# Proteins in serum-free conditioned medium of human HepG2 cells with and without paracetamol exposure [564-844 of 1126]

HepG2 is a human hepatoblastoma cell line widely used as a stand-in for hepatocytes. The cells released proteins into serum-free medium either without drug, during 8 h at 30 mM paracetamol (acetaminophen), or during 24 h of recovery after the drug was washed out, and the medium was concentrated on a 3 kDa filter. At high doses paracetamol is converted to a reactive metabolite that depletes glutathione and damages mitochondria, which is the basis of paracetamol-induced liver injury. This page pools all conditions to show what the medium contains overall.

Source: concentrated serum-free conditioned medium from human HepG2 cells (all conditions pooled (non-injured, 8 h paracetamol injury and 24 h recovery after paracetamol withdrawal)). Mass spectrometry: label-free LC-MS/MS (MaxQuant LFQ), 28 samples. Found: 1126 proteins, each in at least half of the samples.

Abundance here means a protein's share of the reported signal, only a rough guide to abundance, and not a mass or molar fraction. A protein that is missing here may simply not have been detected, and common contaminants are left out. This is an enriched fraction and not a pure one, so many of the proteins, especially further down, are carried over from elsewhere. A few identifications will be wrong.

| gene | description | abundance (%) | found in | annotated in |
| --- | --- | --- | --- | --- |
| PNPO | Pyridoxine-5'-phosphate oxidase | 0.019 | 24/28 |  |
| USP5 | Ubiquitin carboxyl-terminal hydrolase 5 | 0.018 | 27/28 | cytoplasm and stress granule |
| SHMT2 | Serine hydroxymethyltransferase, mitochondrial | 0.018 | 28/28 | mitochondrion and cytoplasm |
| AK3 | GTP:AMP phosphotransferase AK3, mitochondrial | 0.018 | 25/28 | mitochondrion |
| FAM3B | Protein FAM3B | 0.018 | 18/28 | secreted |
| SF1 | Splicing factor 1 | 0.018 | 25/28 | nucleus |
| ARPC2 | Actin-related protein 2/3 complex subunit 2 | 0.018 | 27/28 | cytoplasm and cytoskeleton |
| SCRN1 | Secernin-1 | 0.018 | 24/28 | cytoplasm |
| SHBG | Sex hormone-binding globulin | 0.018 | 21/28 | secreted |
| PSMD14 | 26S proteasome non-ATPase regulatory subunit 14 | 0.018 | 23/28 |  |
| HSPG2 | Basement membrane-specific heparan sulfate proteoglycan core protein | 0.018 | 27/28 | secreted and extracellular space |
| TRIM28 | Transcription intermediary factor 1-beta | 0.018 | 28/28 | nucleus |
| RARS1 | Arginine--tRNA ligase, cytoplasmic | 0.018 | 25/28 | cytoplasm and cytosol |
| CES2 | Cocaine esterase | 0.018 | 25/28 | endoplasmic reticulum |
| EIF3J | Eukaryotic translation initiation factor 3 subunit J | 0.018 | 23/28 | cytoplasm |
| PDCD5 | Programmed cell death protein 5 | 0.018 | 24/28 |  |
| YBX3 | Y-box-binding protein 3 | 0.018 | 28/28 | cytoplasm and nucleus |
| NMT1 | Glycylpeptide N-tetradecanoyltransferase 1 | 0.018 | 20/28 | cytoplasm and cytosol |
| LAMB1 | Laminin subunit beta-1 | 0.018 | 28/28 | secreted and extracellular space |
| TAGLN2 | Transgelin-2 | 0.018 | 24/28 |  |
| FKBP3 | Peptidyl-prolyl cis-trans isomerase FKBP3 | 0.017 | 19/28 | nucleus |
| KHSRP | Far upstream element-binding protein 2 | 0.017 | 24/28 | nucleus and cytoplasm |
| B4GAT1 | Beta-1,4-glucuronyltransferase 1 | 0.017 | 22/28 | Golgi |
| PSMC3 | 26S proteasome regulatory subunit 6A | 0.017 | 24/28 | cytoplasm and nucleus |
| STARD10 | START domain-containing protein 10 | 0.017 | 28/28 | cell projection and cilium |
| RPRD1B | Regulation of nuclear pre-mRNA domain-containing protein 1B | 0.017 | 26/28 | nucleus |
| TFRC | Transferrin receptor protein 1 | 0.017 | 24/28 | cell membrane and melanosome |
| KHDRBS1 | KH domain-containing, RNA-binding, signal transduction-associated protein 1 | 0.017 | 17/28 | nucleus and cytoplasm |
| CALD1 | Caldesmon | 0.017 | 27/28 | cytoplasm and cytoskeleton |
| NAXE | NAD(P)H-hydrate epimerase | 0.017 | 22/28 | mitochondrion and secreted |
| FKBP2 | Peptidyl-prolyl cis-trans isomerase FKBP2 | 0.017 | 15/28 | endoplasmic reticulum |
| BLVRB | Flavin reductase (NADPH) | 0.017 | 28/28 | cytoplasm |
| CNN3 | Calponin-3 | 0.017 | 26/28 |  |
| GART | Trifunctional purine biosynthetic protein adenosine-3 | 0.017 | 28/28 |  |
| IL1RN | Interleukin-1 receptor antagonist protein | 0.017 | 22/28 | secreted and cytoplasm |
| PSMD1 | 26S proteasome non-ATPase regulatory subunit 1 | 0.017 | 27/28 |  |
| SPOCK2 | Testican-2 | 0.017 | 25/28 | secreted and extracellular space |
| SERPINH1 | Serpin H1 | 0.017 | 28/28 | endoplasmic reticulum |
| QARS1 | Glutamine--tRNA ligase | 0.017 | 28/28 | cytoplasm and cytosol |
| MTHFD1 | C-1-tetrahydrofolate synthase, cytoplasmic | 0.017 | 28/28 | cytoplasm |
| GNPDA1 | Glucosamine-6-phosphate deaminase 1 | 0.017 | 21/28 | cytoplasm |
| COPB1 | Coatomer subunit beta | 0.017 | 28/28 | cytoplasm and Golgi |
| EIF3G | Eukaryotic translation initiation factor 3 subunit G | 0.016 | 16/28 | cytoplasm and nucleus |
| SLC3A2 | Amino acid transporter heavy chain SLC3A2 | 0.016 | 27/28 | apical cell membrane and cell membrane |
| VTA1 | Vacuolar protein sorting-associated protein VTA1 homolog | 0.016 | 23/28 | cytoplasm and endosome membrane |
| RAC1/RAC3 | Ras-related C3 botulinum toxin substrate 1 | 0.016 | 22/28 | cell membrane and melanosome |
| NIT2 | Omega-amidase NIT2 | 0.016 | 25/28 | cytoplasm |
| APOC3 | Apolipoprotein C-III | 0.016 | 19/28 | secreted |
| RUVBL1 | RuvB-like 1 | 0.016 | 28/28 | nucleus and nucleoplasm |
| AK2 | Adenylate kinase 2, mitochondrial | 0.016 | 25/28 | mitochondrion |
| SMS | Spermine synthase | 0.016 | 21/28 |  |
| PSMC2 | 26S proteasome regulatory subunit 7 | 0.016 | 27/28 | cytoplasm |
| HYAL1 | Hyaluronidase-1 | 0.016 | 21/28 | secreted and lysosome |
| IDI1 | Isopentenyl-diphosphate Delta-isomerase 1 | 0.016 | 24/28 | peroxisome |
| RAB7A | Ras-related protein Rab-7a | 0.016 | 25/28 | cytoplasmic vesicle and phagosome membrane |
| ARCN1 | Coatomer subunit delta | 0.016 | 24/28 | cytoplasm and Golgi |
| IFI30 | Gamma-interferon-inducible lysosomal thiol reductase | 0.016 | 15/28 | secreted and lysosome |
| PDAP1 | 28 kDa heat- and acid-stable phosphoprotein | 0.016 | 20/28 |  |
| DYNLL2/DYNLL1 | Dynein light chain 2, cytoplasmic | 0.016 | 24/28 | cytoplasm and cytoskeleton |
| ARPC4 | Actin-related protein 2/3 complex subunit 4 | 0.016 | 21/28 | cytoplasm and cytoskeleton |
| HMGCS1 | Hydroxymethylglutaryl-CoA synthase, cytoplasmic | 0.016 | 26/28 | cytoplasm |
| SELENBP1 | Methanethiol oxidase | 0.016 | 25/28 | nucleus and cytoplasm |
| HNMT | Histamine N-methyltransferase | 0.016 | 20/28 | cytoplasm |
| PGM3 | Phosphoacetylglucosamine mutase | 0.016 | 28/28 |  |
| SF3A1 | Splicing factor 3A subunit 1 | 0.016 | 23/28 | nucleus |
| CAND1 | Cullin-associated NEDD8-dissociated protein 1 | 0.016 | 28/28 | cytoplasm and nucleus |
| DNAJB11 | DnaJ homolog subfamily B member 11 | 0.016 | 26/28 | endoplasmic reticulum |
| TBCB | Tubulin-folding cofactor B | 0.016 | 20/28 | cytoplasm and cytoskeleton |
| B4GALT1 | Beta-1,4-galactosyltransferase 1 | 0.015 | 24/28 | Golgi and cell membrane |
| PSMC1 | 26S proteasome regulatory subunit 4 | 0.015 | 28/28 | cytoplasm and nucleus |
| CASP3 | Caspase-3 | 0.015 | 22/28 | cytoplasm |
| PMM2 | Phosphomannomutase 2 | 0.015 | 16/28 | cytoplasm |
| ERP44 | Endoplasmic reticulum resident protein 44 | 0.015 | 25/28 | endoplasmic reticulum |
| HSPA13 | Heat shock 70 kDa protein 13 | 0.015 | 21/28 | microsome and endoplasmic reticulum |
| QDPR | Dihydropteridine reductase | 0.015 | 25/28 |  |
| FETUB | Fetuin-B | 0.015 | 22/28 | secreted |
| RAB11B/RAB11A | Ras-related protein Rab-11B | 0.015 | 22/28 | recycling endosome membrane and cytoplasmic vesicle |
| HAGH | Hydroxyacylglutathione hydrolase, mitochondrial | 0.015 | 26/28 | mitochondrion and cytoplasm |
| TARS1 | Threonine--tRNA ligase 1, cytoplasmic | 0.015 | 27/28 | cytoplasm |
| HADH | Hydroxyacyl-coenzyme A dehydrogenase, mitochondrial | 0.015 | 20/28 | mitochondrion |
| DDX17 | Probable ATP-dependent RNA helicase DDX17 | 0.015 | 28/28 | nucleus and nucleolus |
| CBX3 | Chromobox protein homolog 3 | 0.015 | 20/28 | nucleus |
| API5 | Apoptosis inhibitor 5 | 0.015 | 25/28 | nucleus and cytoplasm |
| PPP2CA/PPP2CB | Serine/threonine-protein phosphatase 2A catalytic subunit alpha isoform | 0.015 | 26/28 | cytoplasm and nucleus |
| SARS1 | Serine--tRNA ligase, cytoplasmic | 0.015 | 28/28 | cytoplasm and nucleus |
| SF3B3 | Splicing factor 3B subunit 3 | 0.015 | 28/28 | nucleus |
| FAHD1 | Oxaloacetate tautomerase FAHD1, mitochondrial | 0.015 | 23/28 | mitochondrion and cytoplasm |
| PLTP | Phospholipid transfer protein | 0.015 | 21/28 | secreted and nucleus |
| SEC23A | Protein transport protein Sec23A | 0.015 | 27/28 | cytoplasmic vesicle and copii-coated vesicle membrane |
| ATP6V1B2 | V-type proton ATPase subunit B, brain isoform | 0.015 | 24/28 | apical cell membrane and melanosome |
| ACTR2 | Actin-related protein 2 | 0.015 | 24/28 | cytoplasm and cytoskeleton |
| DPP4 | Dipeptidyl peptidase 4 | 0.015 | 27/28 | secreted and cell membrane |
| HSD17B4 | Peroxisomal multifunctional enzyme type 2 | 0.015 | 19/28 | peroxisome |
| AIMP1 | Aminoacyl tRNA synthase complex-interacting multifunctional protein 1 | 0.015 | 26/28 | nucleus and cytoplasm |
| ECI1 | Enoyl-CoA delta isomerase 1, mitochondrial | 0.014 | 21/28 | mitochondrion |
| VNN1 | Pantetheinase | 0.014 | 16/28 | cell membrane |
| RPL22 | Large ribosomal subunit protein eL22 | 0.014 | 14/28 | cytoplasm |
| FKBP4 | Peptidyl-prolyl cis-trans isomerase FKBP4 | 0.014 | 26/28 | cytoplasm and cytosol |
| YARS1 | Tyrosine--tRNA ligase, cytoplasmic | 0.014 | 28/28 | cytoplasm and nucleus |
| CP | Ceruloplasmin | 0.014 | 27/28 | secreted |
| DUSP3 | Dual specificity protein phosphatase 3 | 0.014 | 26/28 | nucleus and cytoplasm |
| BHMT | Betaine--homocysteine S-methyltransferase 1 | 0.014 | 19/28 | cytoplasm and cytosol |
| BAX | Apoptosis regulator BAX | 0.014 | 25/28 | mitochondrion and cytoplasm |
| EIF3B | Eukaryotic translation initiation factor 3 subunit B | 0.014 | 28/28 | cytoplasm and stress granule |
| CZIB | CXXC motif containing zinc binding protein | 0.014 | 22/28 |  |
| COL6A1 | Collagen alpha-1(VI) chain | 0.014 | 20/28 | secreted and extracellular space |
| VPS26A | Vacuolar protein sorting-associated protein 26A | 0.014 | 22/28 | cytoplasm and endosome membrane |
| NAMPT | Nicotinamide phosphoribosyltransferase | 0.014 | 25/28 | nucleus and cytoplasm |
| SARNP | SAP domain-containing ribonucleoprotein | 0.014 | 24/28 | nucleus |
| RCC1 | Regulator of chromosome condensation | 0.013 | 23/28 | nucleus and chromosome |
| HMBS | Porphobilinogen deaminase | 0.013 | 24/28 | cytoplasm and cytosol |
| HNRNPM | Heterogeneous nuclear ribonucleoprotein M | 0.013 | 22/28 | nucleus and nucleolus |
| ADSL | Adenylosuccinate lyase | 0.013 | 19/28 |  |
| ACAT1 | Acetyl-CoA acetyltransferase, mitochondrial | 0.013 | 28/28 | mitochondrion |
| PSMC6 | 26S proteasome regulatory subunit 10B | 0.013 | 21/28 | cytoplasm and nucleus |
| GORASP2 | Golgi reassembly-stacking protein 2 | 0.013 | 26/28 | Golgi and endoplasmic reticulum |
| RDX | Radixin | 0.013 | 19/28 | cell membrane and cytoplasm |
| GALE | UDP-glucose 4-epimerase | 0.013 | 21/28 |  |
| PTPRK | Receptor-type tyrosine-protein phosphatase kappa | 0.013 | 25/28 | cell junction and adherens junction |
| HNRNPF | Heterogeneous nuclear ribonucleoprotein F | 0.013 | 26/28 | nucleus and nucleoplasm |
| CDC42 | Cell division control protein 42 homolog | 0.013 | 15/28 | cell membrane and cytoplasm |
| LSM2 | U6 snRNA-associated Sm-like protein LSm2 | 0.013 | 16/28 | nucleus |
| PSMF1 | Proteasome inhibitor PI31 subunit | 0.013 | 22/28 | cytoplasm and endoplasmic reticulum |
| ISYNA1 | Inositol-3-phosphate synthase 1 | 0.013 | 25/28 | cytoplasm |
| GRB2 | Growth factor receptor-bound protein 2 | 0.013 | 28/28 | nucleus and cytoplasm |
| PLOD1 | Procollagen-lysine,2-oxoglutarate 5-dioxygenase 1 | 0.013 | 27/28 | rough endoplasmic reticulum membrane |
| RPS19 | Small ribosomal subunit protein eS19 | 0.013 | 24/28 | cytoplasm and nucleus |
| STAT3 | Signal transducer and activator of transcription 3 | 0.013 | 28/28 | cytoplasm and nucleus |
| SPINK1 | Serine protease inhibitor Kazal-type 1 | 0.013 | 16/28 | secreted |
| MIF | Macrophage migration inhibitory factor | 0.013 | 15/28 | secreted and cytoplasm |
| PSMD3 | 26S proteasome non-ATPase regulatory subunit 3 | 0.013 | 21/28 |  |
| SHMT1 | Serine hydroxymethyltransferase, cytosolic | 0.013 | 28/28 | cytoplasm |
| DYNC1I2 | Cytoplasmic dynein 1 intermediate chain 2 | 0.013 | 16/28 | cytoplasm and cytoskeleton |
| AP2B1 | AP-2 complex subunit beta | 0.012 | 26/28 | cell membrane and membrane |
| ADH4 | All-trans-retinol dehydrogenase [NAD(+)] ADH4 | 0.012 | 21/28 | cytoplasm |
| APRT | Adenine phosphoribosyltransferase | 0.012 | 24/28 | cytoplasm |
| CORO1C | Coronin-1C | 0.012 | 26/28 | cell membrane and cell projection |
| NAGLU | Alpha-N-acetylglucosaminidase | 0.012 | 24/28 | lysosome |
| STC2 | Stanniocalcin-2 | 0.012 | 23/28 | secreted |
| CCL15 | C-C motif chemokine 15 | 0.012 | 21/28 | secreted |
| CRK | Adapter molecule crk | 0.012 | 26/28 | cytoplasm and cell membrane |
| SERPINA4 | Kallistatin | 0.012 | 21/28 | secreted |
| LAD1 | Ladinin-1 | 0.012 | 23/28 | secreted and extracellular space |
| THOP1 | Thimet oligopeptidase | 0.012 | 26/28 | cytoplasm |
| SEPTIN2 | Septin-2 | 0.012 | 27/28 | cytoplasm and cytoskeleton |
| COL1A2 | Collagen alpha-2(I) chain | 0.012 | 17/28 | secreted and extracellular space |
| IPO7 | Importin-7 | 0.012 | 25/28 | cytoplasm and nucleus |
| SSBP1 | Single-stranded DNA-binding protein, mitochondrial | 0.012 | 16/28 | mitochondrion |
| PSMD13 | 26S proteasome non-ATPase regulatory subunit 13 | 0.012 | 23/28 |  |
| PPM1G | Protein phosphatase 1G | 0.012 | 21/28 | cytoplasm and membrane |
| ACO1 | Cytoplasmic aconitate hydratase | 0.012 | 26/28 | cytoplasm and cytosol |
| EPRS1 | Bifunctional glutamate/proline--tRNA ligase | 0.012 | 23/28 | cytoplasm and cytosol |
| CCL16 | C-C motif chemokine 16 | 0.012 | 23/28 | secreted |
| LAMP1 | Lysosome-associated membrane glycoprotein 1 | 0.012 | 19/28 | lysosome and endosome membrane |
| CNN2 | Calponin-2 | 0.012 | 18/28 |  |
| LANCL1 | Glutathione S-transferase LANCL1 | 0.012 | 21/28 | cytoplasm and cell membrane |
| TMPO | Lamina-associated polypeptide 2, isoform alpha | 0.012 | 21/28 | nucleus and chromosome |
| ENPP2 | Autotaxin | 0.012 | 18/28 | secreted |
| UXS1 | UDP-glucuronic acid decarboxylase 1 | 0.012 | 14/28 | Golgi |
| EWSR1 | RNA-binding protein EWS | 0.012 | 17/28 | nucleus and cytoplasm |
| PRMT5 | Protein arginine N-methyltransferase 5 | 0.012 | 20/28 | cytoplasm and nucleus |
| BTD | Biotinidase | 0.012 | 16/28 | secreted and extracellular space |
| RPS7 | Small ribosomal subunit protein eS7 | 0.012 | 18/28 | cytoplasm and cytoskeleton |
| KNG1 | Kininogen-1 | 0.012 | 18/28 | secreted and extracellular space |
| CRKL | Crk-like protein | 0.012 | 21/28 |  |
| RPS18 | Small ribosomal subunit protein uS13 | 0.012 | 22/28 | cytoplasm |
| PRPF19 | Pre-mRNA-processing factor 19 | 0.011 | 17/28 | nucleus and nucleoplasm |
| ROBO1 | Roundabout homolog 1 | 0.011 | 28/28 | cell membrane and cell projection |
| KIF5B | Kinesin-1 heavy chain | 0.011 | 28/28 | cytoplasm and cytoskeleton |
| PDCD6IP | Programmed cell death 6-interacting protein | 0.011 | 27/28 | cytoplasm and cytosol |
| PREP | Prolyl endopeptidase | 0.011 | 23/28 | cytoplasm |
| CXCL3 | C-X-C motif chemokine 3 | 0.011 | 14/28 | secreted |
| HDLBP | Vigilin | 0.011 | 24/28 | cytoplasm and nucleus |
| LMNB2 | Lamin-B2 | 0.011 | 21/28 | nucleus |
| SERPINB6 | Serpin B6 | 0.011 | 25/28 | cytoplasm |
| NONO | Non-POU domain-containing octamer-binding protein | 0.011 | 23/28 | nucleus and nucleolus |
| DUT | Deoxyuridine 5'-triphosphate nucleotidohydrolase, mitochondrial | 0.011 | 20/28 | nucleus and mitochondrion |
| SIL1 | Nucleotide exchange factor SIL1 | 0.011 | 16/28 | endoplasmic reticulum |
| ARHGAP1 | Rho GTPase-activating protein 1 | 0.011 | 26/28 | cytoplasm |
| FGL1 | Fibrinogen-like protein 1 | 0.011 | 21/28 | secreted |
| DNAJB1 | DnaJ homolog subfamily B member 1 | 0.011 | 25/28 | cytoplasm and nucleus |
| HINT1 | Adenosine 5'-monophosphoramidase HINT1 | 0.011 | 21/28 | cytoplasm and nucleus |
| MAT2B | Methionine adenosyltransferase 2 subunit beta | 0.011 | 25/28 |  |
| UGGT1 | UDP-glucose:glycoprotein glucosyltransferase 1 | 0.011 | 28/28 | endoplasmic reticulum |
| PRCP | Lysosomal Pro-X carboxypeptidase | 0.011 | 20/28 | lysosome |
| GLA | Alpha-galactosidase A | 0.011 | 17/28 | lysosome |
| COPS3 | COP9 signalosome complex subunit 3 | 0.011 | 23/28 | cytoplasm and nucleus |
| VPS29 | Vacuolar protein sorting-associated protein 29 | 0.011 | 20/28 | cytoplasm and membrane |
| RPIA | Ribose-5-phosphate isomerase | 0.011 | 14/28 |  |
| GFUS | GDP-L-fucose synthase | 0.011 | 20/28 |  |
| PSPC1 | Paraspeckle component 1 | 0.011 | 20/28 | nucleus and nucleolus |
| FN3K | Fructosamine-3-kinase | 0.011 | 23/28 |  |
| PFDN2 | Prefoldin subunit 2 | 0.011 | 23/28 | nucleus and cytoplasm |
| LIPA | Lysosomal acid lipase/cholesteryl ester hydrolase | 0.011 | 18/28 | lysosome |
| RUVBL2 | RuvB-like 2 | 0.011 | 27/28 | nucleus and nucleoplasm |
| HMGA2 | High mobility group protein HMGI-C | 0.011 | 23/28 | nucleus |
| CDH2 | Cadherin-2 | 0.011 | 24/28 | cell membrane and sarcolemma |
| ELOB | Elongin-B | 0.011 | 21/28 | nucleus |
| DLD | Dihydrolipoyl dehydrogenase, mitochondrial | 0.011 | 21/28 | mitochondrion and nucleus |
| HAT1 | Histone acetyltransferase type B catalytic subunit | 0.011 | 22/28 | nucleus and mitochondrion |
| ZYX | Zyxin | 0.011 | 27/28 | cytoplasm and cytoskeleton |
| BPNT1 | 3'(2'),5'-bisphosphate nucleotidase 1 | 0.011 | 25/28 |  |
| SEPTIN9 | Septin-9 | 0.011 | 24/28 | cytoplasm and cytoskeleton |
| AP1B1 | AP-1 complex subunit beta-1 | 0.011 | 26/28 | Golgi and cytoplasmic vesicle |
| HGS | Hepatocyte growth factor-regulated tyrosine kinase substrate | 0.011 | 26/28 | cytoplasm and early endosome membrane |
| RPL30 | Large ribosomal subunit protein eL30 | 0.011 | 20/28 | cytoplasm |
| GSTT1 | Glutathione S-transferase theta-1 | 0.011 | 23/28 | cytoplasm |
| VAPA | Vesicle-associated membrane protein-associated protein A | 0.01 | 20/28 | endoplasmic reticulum and cell membrane |
| GSPT1 | Eukaryotic peptide chain release factor GTP-binding subunit ERF3A | 0.01 | 24/28 |  |
| ETF1 | Eukaryotic peptide chain release factor subunit 1 | 0.01 | 23/28 | cytoplasm |
| TPR | Nucleoprotein TPR | 0.01 | 17/28 | nucleus and nuclear pore complex |
| CIAO1 | Probable cytosolic iron-sulfur protein assembly protein CIAO1 | 0.01 | 19/28 | cytoplasm |
| VARS1 | Valine--tRNA ligase | 0.01 | 26/28 |  |
| DNAJC9 | DnaJ homolog subfamily C member 9 | 0.01 | 19/28 | nucleus and cytoplasm |
| THUMPD1 | THUMP domain-containing protein 1 | 0.01 | 21/28 |  |
| MVP | Major vault protein | 0.01 | 25/28 | cytoplasm and nucleus |
| SDHA | Succinate dehydrogenase [ubiquinone] flavoprotein subunit, mitochondrial | 0.01 | 23/28 | mitochondrion |
| SRSF2 | Serine/arginine-rich splicing factor 2 | 0.01 | 21/28 | nucleus and nucleoplasm |
| LSR | Lipolysis-stimulated lipoprotein receptor | 0.01 | 18/28 | cell membrane and cell junction |
| UBA2 | SUMO-activating enzyme subunit 2 | 0.01 | 24/28 | cytoplasm and nucleus |
| AGXT | Alanine--glyoxylate aminotransferase | 0.0099 | 21/28 | peroxisome |
| RPS11 | Small ribosomal subunit protein uS17 | 0.0099 | 20/28 | cytoplasm and nucleus |
| ADAM10 | Disintegrin and metalloproteinase domain-containing protein 10 | 0.0098 | 22/28 | cell membrane and Golgi |
| IST1 | IST1 homolog | 0.0098 | 23/28 | cytoplasmic vesicle and cytoplasm |
| MST1 | Hepatocyte growth factor-like protein | 0.0098 | 27/28 | secreted |
| ITIH5 | Inter-alpha-trypsin inhibitor heavy chain H5 | 0.0097 | 21/28 | secreted |
| PRNP | Major prion protein | 0.0096 | 21/28 | cell membrane and Golgi |
| MIX23 | Protein MIX23 | 0.0096 | 21/28 |  |
| SUGT1 | Protein SGT1 homolog | 0.0096 | 27/28 | cytoplasm and nucleus |
| MTTP | Microsomal triglyceride transfer protein large subunit | 0.0096 | 27/28 | endoplasmic reticulum and Golgi |
| PSMD7 | 26S proteasome non-ATPase regulatory subunit 7 | 0.0096 | 25/28 |  |
| C8B | Complement component C8 beta chain | 0.0096 | 19/28 | secreted and target cell membrane |
| IGF2R | Cation-independent mannose-6-phosphate receptor | 0.0095 | 27/28 | Golgi and endosome membrane |
| GRN | Progranulin | 0.0094 | 22/28 | secreted and lysosome |
| DYNC1LI2 | Cytoplasmic dynein 1 light intermediate chain 2 | 0.0093 | 18/28 | cytoplasm and cytoskeleton |
| AKR1C2 | Aldo-keto reductase family 1 member C2 | 0.0092 | 19/28 | cytoplasm and cytosol |
| DHX9 | ATP-dependent RNA helicase A | 0.0092 | 25/28 | nucleus and nucleoplasm |
| CBS | Cystathionine beta-synthase | 0.0092 | 19/28 | cytoplasm and nucleus |
| ARF4 | ADP-ribosylation factor 4 | 0.0092 | 16/28 | Golgi and membrane |
| EEA1 | Early endosome antigen 1 | 0.0091 | 27/28 | cytoplasm and early endosome membrane |
| NPLOC4 | Nuclear protein localization protein 4 homolog | 0.0091 | 18/28 | cytoplasm and cytosol |
| DDX19A | ATP-dependent RNA helicase DDX19A | 0.0091 | 21/28 | cytoplasm and nucleus |
| COPB2 | Coatomer subunit beta' | 0.009 | 28/28 | cytoplasm and cytosol |
| UBFD1 | Ubiquitin domain-containing protein UBFD1 | 0.009 | 20/28 |  |
| SEPHS1 | Selenide, water dikinase 1 | 0.0089 | 17/28 | cell membrane and nucleus |
| ANXA4 | Annexin A4 | 0.0089 | 16/28 | zymogen granule membrane |
| PDLIM5 | PDZ and LIM domain protein 5 | 0.0089 | 23/28 | postsynaptic density and presynapse |
| SERPINB9 | Serpin B9 | 0.0089 | 22/28 | cytoplasm |
| HEBP1 | Heme-binding protein 1 | 0.0089 | 16/28 | cytoplasm |
| ADGRG6 | Adhesion G-protein coupled receptor G6 | 0.0089 | 17/28 | cell membrane |
| NOMO1/NOMO3/NOMO2 | BOS complex subunit NOMO1 | 0.0089 | 18/28 | endoplasmic reticulum |
| GNPNAT1 | Glucosamine 6-phosphate N-acetyltransferase | 0.0089 | 18/28 | Golgi and endosome membrane |
| DCBLD1 | Discoidin, CUB and LCCL domain-containing protein 1 | 0.0089 | 27/28 | membrane |
| C8A | Complement component C8 alpha chain | 0.0088 | 18/28 | secreted and target cell membrane |
| PACSIN2 | Protein kinase C and casein kinase substrate in neurons protein 2 | 0.0088 | 24/28 | cytoplasm and cytoskeleton |
| C1RL | Complement C1r subcomponent-like protein | 0.0088 | 15/28 | secreted |
| ASNS | Asparagine synthetase [glutamine-hydrolyzing] | 0.0087 | 17/28 |  |
| SRSF1 | Serine/arginine-rich splicing factor 1 | 0.0087 | 17/28 | cytoplasm and nucleus |
| PHF5A | PHD finger-like domain-containing protein 5A | 0.0087 | 19/28 | nucleus |
| HNRNPH3 | Heterogeneous nuclear ribonucleoprotein H3 | 0.0086 | 16/28 | nucleus |
| THBS4 | Thrombospondin-4 | 0.0086 | 15/28 | endoplasmic reticulum and sarcoplasmic reticulum |
| NIF3L1 | NIF3-like protein 1 | 0.0086 | 20/28 | cytoplasm and nucleus |
| AAMP | Angio-associated migratory cell protein | 0.0086 | 24/28 | cell membrane and cytoplasm |
| RGN | Regucalcin | 0.0085 | 17/28 | cytoplasm |
| EFNA1 | Ephrin-A1 | 0.0085 | 20/28 | cell membrane and secreted |
| POFUT1 | GDP-fucose protein O-fucosyltransferase 1 | 0.0085 | 20/28 | endoplasmic reticulum |
| TIA1 | Cytotoxic granule associated RNA binding protein TIA1 | 0.0085 | 24/28 | nucleus and cytoplasm |
| GLUL | Glutamine synthetase | 0.0085 | 19/28 | cytoplasm and cytosol |
| RTCB | RNA-splicing ligase RtcB homolog | 0.0084 | 25/28 | nucleus and cytoplasm |
| SERPINA10 | Protein Z-dependent protease inhibitor | 0.0084 | 19/28 | secreted |
| PGP | Glycerol-3-phosphate phosphatase | 0.0084 | 21/28 |  |
| KPNA3 | Importin subunit alpha-4 | 0.0083 | 23/28 | cytoplasm and nucleus |
| AGFG1 | Arf-GAP domain and FG repeat-containing protein 1 | 0.0083 | 24/28 | nucleus and cytoplasmic vesicle |
| GNS | N-acetylglucosamine-6-sulfatase | 0.0082 | 18/28 | lysosome |
| COPA | Coatomer subunit alpha | 0.0082 | 27/28 | cytoplasm and Golgi |
| TTC38 | Tetratricopeptide repeat protein 38 | 0.0082 | 18/28 |  |
| SPR | Sepiapterin reductase | 0.0082 | 18/28 | cytoplasm |
| FUCA1 | Tissue alpha-L-fucosidase | 0.0082 | 19/28 | lysosome |
| RPS2 | Small ribosomal subunit protein uS5 | 0.0082 | 19/28 | cytoplasm and nucleus |
| SERPINA11 | Serpin A11 | 0.0082 | 18/28 | secreted |
| HNRNPR | Heterogeneous nuclear ribonucleoprotein R | 0.0081 | 22/28 | nucleus and microsome |